Protein phosphatase 1 regulatory subunit 9A (PPP1R9A), Chlorocebus sabaeus

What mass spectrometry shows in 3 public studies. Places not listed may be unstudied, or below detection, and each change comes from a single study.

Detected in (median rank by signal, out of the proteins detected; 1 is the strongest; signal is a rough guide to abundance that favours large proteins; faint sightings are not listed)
* Vero E6 cells (Chlorocebus sabaeus with Severe acute respiratory syndrome coronavirus 2)  #1000 of 5200 (2 studies, 430 to 1600)
* Vero E6 cells  #1100 of 5100 (2 studies, 700 to 1500)
* COS-7 cells  #3700 of 7900 (1 study)